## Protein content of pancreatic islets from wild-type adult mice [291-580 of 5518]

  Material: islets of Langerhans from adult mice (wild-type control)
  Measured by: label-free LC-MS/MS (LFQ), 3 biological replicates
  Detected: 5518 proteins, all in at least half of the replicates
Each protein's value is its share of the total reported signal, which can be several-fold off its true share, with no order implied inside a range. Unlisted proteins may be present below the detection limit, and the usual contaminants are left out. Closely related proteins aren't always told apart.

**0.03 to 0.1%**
  Alanine--tRNA ligase, cytoplasmic (Aars1) [Q8BGQ7]
  4-aminobutyrate aminotransferase, mitochondrial (Abat) [P61922]
  ATP-binding cassette sub-family C member 8 (Abcc8) [B2RUS7]
  Putative protein-lysine deacylase ABHD14B (Abhd14b) [Q8VCR7]
  3-ketoacyl-CoA thiolase, mitochondrial (Acaa2) [Q8BWT1]
  Beta-centractin (Actr1b) [Q8R5C5]
  Aldo-keto reductase family 1 member B1 (Akr1b1) [P45376]
  Albumin (Alb) [P07724]
  Delta-1-pyrroline-5-carboxylate synthase (Aldh18a1) [Q9Z110]
  Retinaldehyde dehydrogenase 3 (Aldh1a3) [Q9JHW9]
  Mitochondrial 10-formyltetrahydrofolate dehydrogenase (Aldh1l2) [Q8K009]
  Aldehyde dehydrogenase, mitochondrial (Aldh2) [P47738]
  Methylmalonate-semialdehyde/malonate-semialdehyde dehydrogenase [acylating], mitochondrial (Aldh6a1) [Q9EQ20]
  4-trimethylaminobutyraldehyde dehydrogenase (Aldh9a1) [Q9JLJ2]
  Acidic leucine-rich nuclear phosphoprotein 32 family member A (Anp32a) [O35381]
  Aminopeptidase N (Anpep) [P97449]
  AP-1 complex subunit beta-1 (Ap1b1) [O35643]
  AP-3 complex subunit delta-1 (Ap3d1) [O54774]
  ADP-ribosylation factor 3 (Arf3/Arf1) [P61205]
  ADP-ribosylation factor 4 (Arf4) [P61750]
  ADP-ribosylation factor GTPase-activating protein 3 (Arfgap3) [Q9D8S3]
  Rho GTPase-activating protein 1 (Arhgap1) [Q5FWK3]
  Rho GDP-dissociation inhibitor 1 (Arhgdia) [Q99PT1]
  Asparagine synthetase [glutamine-hydrolyzing] (Asns) [Q61024]
  Bifunctional purine biosynthesis protein ATIC (Atic) [Q9CWJ9]
  Sodium/potassium-transporting ATPase subunit beta-1 (Atp1b1) [P14094]
  Plasma membrane calcium-transporting ATPase 1 (Atp2b1) [G5E829]
  ATPase inhibitor, mitochondrial (Atp5if1) [O35143]
  ATP synthase peripheral stalk subunit b, mitochondrial (Atp5pb) [Q9CQQ7]
  ATP synthase peripheral stalk subunit F6, mitochondrial (Atp5pf) [P97450]
  ATP synthase peripheral stalk subunit OSCP, mitochondrial (Atp5po) [Q9DB20]
  V-type proton ATPase subunit E 1 (Atp6v1e1) [P50518]
  3'(2'),5'-bisphosphate nucleotidase 1 (Bpnt1) [Q9Z0S1]
  Transcription factor BTF3 homolog 4 (Btf3l4) [Q9CQH7]
  Multifunctional protein CAD (Cad) [B2RQC6]
  Caldesmon 1 (Cald1) [E9QA15]
  F-actin-capping protein subunit beta (Capzb) [P47757]
  Carbonyl reductase [NADPH] 1 (Cbr1) [P48758]
  T-complex protein 1 subunit delta (Cct4) [P80315]
  T-complex protein 1 subunit eta (Cct7) [P80313]
  Chymotrypsin-like elastase family member 1 (Cela1) [Q91X79]
  Chymotrypsin-like elastase family member 2A (Cela2a) [P05208]
  Clathrin interactor 1 (Clint1) [Q5SUH6]
  CAP-Gly domain-containing linker protein 1 (Clip1) [Q922J3]
  Clathrin light chain A (Clta) [O08585]
  Clusterin (Clu) [Q06890]
  UMP-CMP kinase (Cmpk1) [Q9DBP5]
  Cytosolic non-specific dipeptidase (Cndp2) [Q9D1A2]
  Coatomer subunit epsilon (Cope) [O89079]
  Cytochrome c oxidase subunit 4 isoform 1, mitochondrial (Cox4i1) [P19783]
  Cytochrome c oxidase subunit 5A, mitochondrial (Cox5a) [P12787]
  Cytochrome c oxidase subunit 5B, mitochondrial (Cox5b) [P19536]
  Cytochrome c oxidase subunit 6B1 (Cox6b1) [P56391]
  Carnitine O-palmitoyltransferase 2, mitochondrial (Cpt2) [P52825]
  Cysteine-rich protein 1 (Crip1) [P63254]
  Cysteine-rich protein 2 (Crip2) [Q9DCT8]
  Citrate synthase, mitochondrial (Cs) [Q9CZU6]
  Catenin alpha-1 (Ctnna1) [P26231]
  Cathepsin B (Ctsb) [P10605]
  Src substrate cortactin (Cttn) [Q60598]
  Cytochrome c, somatic (Cycs) [P62897]
  Acyl-CoA-binding protein (Dbi) [P31786]
  Dynactin subunit 1 (Dctn1) [O08788]
  Dynactin subunit 2 (Dctn2) [Q99KJ8]
  Aromatic-L-amino-acid decarboxylase (Ddc) [O88533]
  Dolichyl-diphosphooligosaccharide--protein glycosyltransferase 48 kDa subunit (Ddost) [O54734]
  Spliceosome RNA helicase Ddx39b (Ddx39b) [Q9Z1N5]
  ATP-dependent RNA helicase DDX3X (Ddx3x/D1Pas1) [Q62167]
  ATP-dependent RNA helicase A (Dhx9) [O70133]
  Dihydrolipoyllysine-residue acetyltransferase component of pyruvate dehydrogenase complex, mitochondrial (Dlat) [Q8BMF4]
  Dihydrolipoyl dehydrogenase, mitochondrial (Dld) [O08749]
  Dihydrolipoyllysine-residue succinyltransferase component of 2-oxoglutarate dehydrogenase complex, mitochondrial (Dlst) [Q9D2G2]
  Destrin (Dstn) [Q9R0P5]
  Early endosome antigen 1 (Eea1) [Q8BL66]
  EH domain-containing protein 4 (Ehd4) [Q9EQP2]
  Eukaryotic translation initiation factor 3 subunit B (Eif3b) [Q8JZQ9]
  Eukaryotic translation initiation factor 3 subunit C (Eif3c) [Q8R1B4]
  Eukaryotic initiation factor 4A-II (Eif4a2) [P10630]
  Eukaryotic translation initiation factor 4B (Eif4b) [Q8BGD9]
  Eukaryotic translation initiation factor 4 gamma 1 (Eif4g1) [Q6NZJ6]
  Gamma-enolase (Eno2) [P17183]
  Endoplasmic reticulum-Golgi intermediate compartment protein 1 (Ergic1) [Q9DC16]
  Endoplasmic reticulum resident protein 29 (Erp29) [P57759]
  Electron transfer flavoprotein-ubiquinone oxidoreductase, mitochondrial (Etfdh) [Q921G7]
  Phenylalanine--tRNA ligase alpha subunit (Farsa) [Q8C0C7]
  Phenylalanine--tRNA ligase beta subunit (Farsb) [Q9WUA2]
  Fibrillin-1 (Fbn1) [Q61554]
  Peptidyl-prolyl cis-trans isomerase FKBP4 (Fkbp4) [P30416]
  Ferritin heavy chain (Fth1) [P09528]
  Glycine--tRNA ligase (Gars1) [Q9CZD3]
  Growth arrest-specific protein 2 (Gas2) [P11862]
  Glutamine amidotransferase-like class 1 domain-containing protein 3, mitochondrial (Gatd3) [Q9D172]
  Golgi-specific brefeldin A-resistance guanine nucleotide exchange factor 1 (Gbf1) [Q6DFZ1]
  Stalled ribosome sensor GCN1 (Gcn1) [E9PVA8]
  Rab GDP dissociation inhibitor alpha (Gdi1) [P50396]
  Glutamine--fructose-6-phosphate aminotransferase [isomerizing] 1 (Gfpt1) [P47856]
  Glyoxalase domain-containing protein 4 (Glod4) [Q9CPV4]
  GDP-mannose 4,6 dehydratase (Gmds) [Q8K0C9]
  Mannose-1-phosphate guanylyltransferase catalytic subunit beta (Gmppb) [Q8BTZ7]
  Guanine nucleotide-binding protein G(i) subunit alpha-2 (Gnai2) [P08752]
  Guanine nucleotide-binding protein G(o) subunit alpha (Gnao1) [P18872]
  Guanine nucleotide-binding protein G(I)/G(S)/G(T) subunit beta-1 (Gnb1) [P62874]
  Aspartate aminotransferase, cytoplasmic (Got1) [P05201]
  Glycerol-3-phosphate dehydrogenase [NAD(+)], cytoplasmic (Gpd1) [P13707]
  Glycerol-3-phosphate dehydrogenase, mitochondrial (Gpd2) [Q64521]
  Glyoxylate reductase/hydroxypyruvate reductase (Grhpr) [Q91Z53]
  Gelsolin (Gsn) [P13020]
  Glutathione S-transferase Mu 2 (Gstm2) [P15626]
  Histone H2A.V (H2az2/H2az1) [Q3THW5]
  Hepatoma-derived growth factor (Hdgf) [P51859]
  Adenosine 5'-monophosphoramidase HINT1 (Hint1) [P70349]
  Non-histone chromosomal protein HMG-17 (Hmgn2) [P09602]
  Heterogeneous nuclear ribonucleoproteins C1/C2 (Hnrnpc) [Q9Z204]
  Heterogeneous nuclear ribonucleoprotein M (Hnrnpm) [Q9D0E1]
  Heterogeneous nuclear ribonucleoprotein Q (Hnrnpr) [Q8VHM5]
  Heterochromatin protein 1-binding protein 3 (Hp1bp3) [Q3TEA8]
  Heat shock protein 105 kDa (Hsph1) [Q61699]
  Isoleucine--tRNA ligase, cytoplasmic (Iars1) [Q8BU30]
  Isocitrate dehydrogenase [NADP] cytoplasmic (Idh1) [O88844]
  Isocitrate dehydrogenase [NAD] subunit alpha, mitochondrial (Idh3a) [Q9D6R2]
  Integrin beta-1 (Itgb1) [P09055]
  Lysine--tRNA ligase (Kars1) [Q99MN1]
  Far upstream element-binding protein 2 (Khsrp) [Q3U0V1]
  Kinesin-1 heavy chain (Kif5b) [Q61768]
  Keratin, type I cytoskeletal 19 (Krt19) [P19001]
  Leucine--tRNA ligase, cytoplasmic (Lars1) [Q8BMJ2]
  LIM and SH3 domain protein 1 (Lasp1) [Q61792]
  Plastin-2 (Lcp1) [Q61233]
  L-lactate dehydrogenase A chain (Ldha) [P06151]
  Galectin-1 (Lgals1) [P16045]
  Lamin-B1 (Lmnb1) [P14733]
  Alpha-2-macroglobulin receptor-associated protein (Lrpap1) [P55302]
  Leukotriene A-4 hydrolase (Lta4h) [P24527]
  Actin cross-linking family 7 (Macf1) [F7ACR9]
  Microtubule-associated protein 2 (Map2) [P20357]
  Microtubule-associated protein 4 (Map4) [P27546]
  Methionine--tRNA ligase, cytoplasmic (Mars1) [Q68FL6]
  Matrin-3 (Matr3) [Q8K310]
  Multiple coagulation factor deficiency protein 2 homolog (Mcfd2) [Q8K5B2]
  Melanoma inhibitory activity protein 2 (Mia2) [Q91ZV0]
  Macrophage migration inhibitory factor (Mif) [P34884]
  Malectin (Mlec) [Q6ZQI3]
  Mannosyl-oligosaccharide glucosidase (Mogs) [Q80UM7]
  Cytochrome c oxidase subunit 2 (Mtco2) [P00405]
  C-1-tetrahydrofolate synthase, cytoplasmic (Mthfd1) [Q922D8]
  Major vault protein (Mvp) [E9Q3X0]
  Myosin regulatory light chain 12B (Myl12b) [Q3THE2]
  Unconventional myosin-VI (Myo6) [Q64331]
  Asparagine--tRNA ligase, cytoplasmic (Nars1) [Q8BP47]
  Cytochrome c oxidase subunit NDUFA4 (Ndufa4) [Q62425]
  NADH-ubiquinone oxidoreductase 75 kDa subunit, mitochondrial (Ndufs1) [Q91VD9]
  Protein NipSnap homolog 2 (Nipsnap2) [O55126]
  Nucleoside diphosphate kinase A (Nme1) [P15532]
  NPC intracellular cholesterol transporter 2 (Npc2) [Q9Z0J0]
  Puromycin-sensitive aminopeptidase (Npepps) [Q11011]
  Vesicle-fusing ATPase (Nsf) [P46460]
  NSFL1 cofactor p47 (Nsfl1c) [Q9CZ44]
  Cytosolic 5'-nucleotidase 3A (Nt5c3a) [Q9D020]
  Nucleobindin-1 (Nucb1) [Q02819]
  Nuclear mitotic apparatus protein 1 (Numa1) [E9Q7G0]
  Obg-like ATPase 1 (Ola1) [Q9CZ30]
  Proliferation-associated protein 2G4 (Pa2g4) [P50580]
  Pterin-4-alpha-carbinolamine dehydratase (Pcbd1) [P61458]
  Propionyl-CoA carboxylase alpha chain, mitochondrial (Pcca) [Q91ZA3]
  Pyruvate dehydrogenase E1 component subunit alpha, somatic form, mitochondrial (Pdha1) [P35486]
  Pyruvate dehydrogenase E1 component subunit beta, mitochondrial (Pdhb) [Q9D051]
  Phosphoribosylformylglycinamidine synthase (Pfas) [Q5SUR0]
  6-phosphogluconolactonase (Pgls) [Q9CQ60]
  Phosphoglucomutase-1 (Pgm1) [Q9D0F9]
  Membrane-associated progesterone receptor component 1 (Pgrmc1) [O55022]
  Prohibitin 1 (Phb1) [P67778]
  D-3-phosphoglycerate dehydrogenase (Phgdh) [Q61753]
  Pancreatic triacylglycerol lipase (Pnlip) [Q6P8U6]
  Inactive pancreatic lipase-related protein 1 (Pnliprp1) [Q5BKQ4]
  Serum paraoxonase/lactonase 3 (Pon3) [Q62087]
  NADPH--cytochrome P450 reductase (Por) [P37040]
  Peptidyl-prolyl cis-trans isomerase B (Ppib) [P24369]
  Guanine nucleotide-exchange factor SEC12 (Preb) [Q9WUQ2]
  cAMP-dependent protein kinase type I-alpha regulatory subunit (Prkar1a) [Q9DBC7]
  Protein PRRC1 (Prrc1) [Q3UPH1]
  Protein PRRC2C (Prrc2c) [Q3TLH4]
  trypsin (Prss3b) [Q9CPN9]
  Proteasome subunit alpha type-1 (Psma1) [Q9R1P4]
  Proteasome subunit alpha type-5 (Psma5) [Q9Z2U1]
  Proteasome subunit alpha type-7 (Psma7) [Q9Z2U0]
  26S proteasome regulatory subunit 7 (Psmc2) [P46471]
  26S proteasome regulatory subunit 6A (Psmc3) [O88685]
  26S proteasome regulatory subunit 6B (Psmc4) [P54775]
  26S proteasome regulatory subunit 10B (Psmc6) [P62334]
  26S proteasome non-ATPase regulatory subunit 1 (Psmd1) [Q3TXS7]
  26S proteasome non-ATPase regulatory subunit 11 (Psmd11) [Q8BG32]
  Proteasome activator complex subunit 1 (Psme1) [P97371]
  Polypyrimidine tract-binding protein 1 (Ptbp1) [P17225]
  Prostaglandin E synthase 3 (Ptges3) [Q9R0Q7]
  Pyrroline-5-carboxylate reductase 1, mitochondrial (Pycr1) [Q922W5]
  Glutamine--tRNA ligase (Qars1) [Q8BML9]
  Ras-related protein Rab-11B (Rab11b) [P46638]
  Ras-related protein Rab-2A (Rab2a) [P53994]
  UV excision repair protein RAD23 homolog B (Rad23b) [P54728]
  GTP-binding nuclear protein Ran (Ran/Rasl2-9) [P62827]
  Ras-related protein Rap-1b (Rap1b) [Q99JI6]
  Arginine--tRNA ligase, cytoplasmic (Rars1) [Q9D0I9]
  Reticulocalbin-2 (Rcn2) [Q8BP92]
  Receptor expression-enhancing protein (Reep5) [G3X8R0]
  Transforming protein RhoA (Rhoa/Rhoc) [Q9QUI0]
  Ribonuclease pancreatic (Rnase1) [P00683]
  Large ribosomal subunit protein uL16 (Rpl10/Rpl10l) [Q6ZWV3]
  Large ribosomal subunit protein uL13 (Rpl13a) [P19253]
  Large ribosomal subunit protein eL14 (Rpl14) [Q9CR57]
  Large ribosomal subunit protein eL18 (Rpl18) [P35980]
  Large ribosomal subunit protein uL14 (Rpl23) [P62830]
  Large ribosomal subunit protein eL24 (Rpl24) [Q8BP67]
  Large ribosomal subunit protein uL24 (Rpl26) [P61255]
  Large ribosomal subunit protein eL27 (Rpl27) [P61358]
  Large ribosomal subunit protein eL28 (Rpl28) [P41105]
  Large ribosomal subunit protein eL29 (Rpl29) [P47915]
  Large ribosomal subunit protein eL31 (Rpl31) [P62900]
  Large ribosomal subunit protein eL34 (Rpl34) [Q9D1R9]
  Small ribosomal subunit protein eS10 (Rps10) [P63325]
  Small ribosomal subunit protein uS17 (Rps11) [P62281]
  Small ribosomal subunit protein uS15 (Rps13) [P62301]
  Small ribosomal subunit protein uS9 (Rps16) [P14131]
  Small ribosomal subunit protein eS17 (Rps17) [P63276]
  Small ribosomal subunit protein uS13 (Rps18) [P62270]
  Small ribosomal subunit protein uS10 (Rps20) [P60867]
  Small ribosomal subunit protein eS21 (Rps21) [Q9CQR2]
  Small ribosomal subunit protein uS12 (Rps23) [P62267]
  Small ribosomal subunit protein eS27 (Rps27) [Q6ZWU9]
  Small ribosomal subunit protein eS7 (Rps7) [P62082]
  RNA-splicing ligase RtcB homolog (Rtcb) [Q99LF4]
  Small COPII coat GTPase SAR1A (Sar1a) [P36536]
  Sec1 family domain-containing protein 1 (Scfd1) [Q8BRF7]
  Neuroendocrine protein 7B2 (Scg5) [P12961]
  Sterol carrier protein 2 (Scp2) [P32020]
  Stromal cell-derived factor 2-like protein 1 (Sdf2l1) [Q9ESP1]
  Succinate dehydrogenase [ubiquinone] iron-sulfur subunit, mitochondrial (Sdhb) [Q9CQA3]
  Signal peptidase complex catalytic subunit SEC11C (Sec11c) [Q9D8V7]
  Protein SEC13 homolog (Sec13) [Q9D1M0]
  Protein transport protein Sec16A (Sec16a) [E9QAT4]
  SEC23-interacting protein (Sec23ip) [Q6NZC7]
  SEC24 homolog C, COPII coat complex component (Sec24c) [G3X972]
  Protein sel-1 homolog 1 (Sel1l) [Q9Z2G6]
  SERPINE1 mRNA-binding protein 1 (Serbp1) [Q9CY58]
  Serpin B6 (Serpinb6) [Q60854]
  14-3-3 protein sigma (Sfn) [O70456]
  Splicing factor, proline- and glutamine-rich (Sfpq) [Q8VIJ6]
  Electrogenic aspartate/glutamate antiporter SLC25A12, mitochondrial (Slc25a12) [Q8BH59]
  Solute carrier family 25 member 3 (Slc25a3) [Q8VEM8]
  ADP/ATP translocase 1 (Slc25a4) [P48962]
  Solute carrier family 38 member 10 (Slc38a10) [Q5I012]
  Amino acid transporter heavy chain SLC3A2 (Slc3a2) [P10852]
  Superoxide dismutase [Mn], mitochondrial (Sod2) [P09671]
  Sorbin and SH3 domain containing 2 (Sorbs2) [B2RXQ9]
  Signal peptidase complex subunit 2 (Spcs2) [Q9CYN2]
  Signal recognition particle subunit SRP54 (Srp54) [P14576]
  Serine/arginine-rich splicing factor 1 (Srsf1) [Q6PDM2]
  Translocon-associated protein subunit delta (Ssr4) [Q62186]
  Hsc70-interacting protein (St13) [Q99L47]
  Succinate--CoA ligase [ADP/GDP-forming] subunit alpha, mitochondrial (Suclg1) [Q9WUM5]
  Succinate--CoA ligase [GDP-forming] subunit beta, mitochondrial (Suclg2) [Q9Z2I8]
  Heterogeneous nuclear ribonucleoprotein Q (Syncrip) [Q7TMK9]
  Threonine--tRNA ligase 1, cytoplasmic (Tars1) [Q9D0R2]
  T-complex protein 1 subunit alpha (Tcp1) [P11983]
  Protein-glutamine gamma-glutamyltransferase 2 (Tgm2) [P21981]
  Transmembrane emp24 domain-containing protein 3 (Tmed3) [Q78IS1]
  Transmembrane emp24 domain-containing protein 4 (Tmed4) [Q8R1V4]
  Tropomyosin alpha-4 chain (Tpm4) [Q6IRU2]
  Tripeptidyl-peptidase 2 (Tpp2) [Q64514]
  Transcription intermediary factor 1-beta (Trim28) [Q62318]
  Thyroid hormone receptor interactor 11 (Trip11) [E9Q512]
  trypsin (Try10) [Q792Z1]
  Tubulin alpha-4A chain (Tuba4a) [P68368]
  Elongation factor Tu, mitochondrial (Tufm) [Q8BFR5]
  Ubiquitin-conjugating enzyme E2 L3 (Ube2l3) [P68037]
  Ubiquitin-conjugating enzyme E2 N (Ube2n) [P61089]
  E3 UFM1-protein ligase 1 (Ufl1) [Q8CCJ3]
  Cytochrome b-c1 complex subunit 1, mitochondrial (Uqcrc1) [Q9CZ13]
  Cytochrome b-c1 complex subunit 2, mitochondrial (Uqcrc2) [Q9DB77]
  Ubiquitin carboxyl-terminal hydrolase 5 (Usp5) [P56399]
  Vesicle-associated membrane protein-associated protein A (Vapa) [Q9WV55]
  Vesicle-associated membrane protein-associated protein B (Vapb) [Q9QY76]
  Valine--tRNA ligase (Vars1) [Q9Z1Q9]
  Synaptic vesicle membrane protein VAT-1 homolog (Vat1) [Q62465]
  Non-selective voltage-gated ion channel VDAC2 (Vdac2) [Q60930]
  Villin-1 (Vil1) [Q62468]
  Tryptophan--tRNA ligase, cytoplasmic (Wars1) [P32921]
  WD repeat-containing protein 1 (Wdr1) [O88342]
  Tyrosine--tRNA ligase, cytoplasmic (Yars1) [Q91WQ3]
  14-3-3 protein beta/alpha (Ywhab) [Q9CQV8]
  14-3-3 protein gamma (Ywhag) [P61982]